PE 18:0_20:4;O3

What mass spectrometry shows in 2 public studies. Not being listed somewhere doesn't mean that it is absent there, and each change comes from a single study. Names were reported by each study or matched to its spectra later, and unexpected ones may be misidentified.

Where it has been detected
* MDA-MB-231 cells (Homo sapiens); 1 study

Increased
* human MDA-MB-231 breast cancer cells; 1 µM RSL3 vs DMSO, 2 h: 7.3× (n=5)
* human MDA-MB-231 breast cancer cells; 1 µM RSL3 vs DMSO, 4 h: 12× (n=3)
* human MDA-MB-231 breast cancer cells; 1 µM RSL3 vs DMSO, 6 h: 5.5× (n=3)
* human MDA-MB-231 breast cancer cells; 1 µM RSL3 vs DMSO, 24 h: 1.8× (n=3); this study has 5 more such comparisons
* human MDA-MB-231 breast cancer cells; 1 µM RSL3 (2 h) vs DMSO: 8.6× (n=6)
* human MDA-MB-231 breast cancer cells; 10 µM RSL3 (2 h) vs DMSO: 7× (n=3)
* human MDA-MB-231 breast cancer cells; 1 µM compound 1 (2 h) vs DMSO: 18× (n=3)
* human MDA-MB-231 breast cancer cells; 3 µM compound 1 (2 h) vs DMSO: 27× (n=3); this study has 8 more such comparisons

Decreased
* human MDA-MB-231 breast cancer cells; Zeb1 knockdown vs control shRNA, DMSO, 2 h: 6.8× (n=3)
* human MDA-MB-231 breast cancer cells; Zeb1 knockdown vs control shRNA, 1 µM RSL3, 2 h: 34× (n=3)
* human MDA-MB-231 breast cancer cells; RSL3 plus ferrostatin-1 vs RSL3 alone, 1 µM RSL3 for 2 h: 23× (n=3)